Rattus norvegicus Mpz, Myelin protein P0

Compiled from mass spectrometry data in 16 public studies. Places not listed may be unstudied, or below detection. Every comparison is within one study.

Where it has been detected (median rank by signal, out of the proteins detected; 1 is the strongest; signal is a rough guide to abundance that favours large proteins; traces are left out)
- trigeminal ganglion — #1 of 4800 (1 study)
- cochlea — #4 of 2000 (1 study)
- spinal cord — #8 of 4600 (4 studies, 4 to 22)
- ependymal cells — #82 of 1100 (1 study)
- muscle — #110 of 1400 (1 study)
- plantaris muscle — #220 of 1100 (1 study)
- skeletal muscle — #430 of 2600 (2 studies, 400 to 460)
- tibialis anterior muscle — #230 of 640 (1 study)
- skin — #260 of 780 (1 study)
- biotube graft — #910 of 1600 (1 study)
- lung — #2400 of 5100 (1 study)
- prostate — #2500 of 3900 (1 study)
- right atrium — #3900 of 5700 (1 study)

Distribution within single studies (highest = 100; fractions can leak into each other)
- skeletal muscle 100, lung 4
- skeletal muscle 100, lung 9

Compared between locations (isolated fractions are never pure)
- lung vs kidney [Rattus norvegicus]: quantified only in lung (n=4)
- skeletal muscle vs liver, both fresh frozen [Rattus norvegicus]: quantified only in muscle frozen (n=4)
- skeletal muscle vs heart [Rattus norvegicus]: quantified only in muscle (n=8, technical repeats)
- leg muscle vs kidney [Rattus norvegicus]: quantified only in leg muscle (n=4)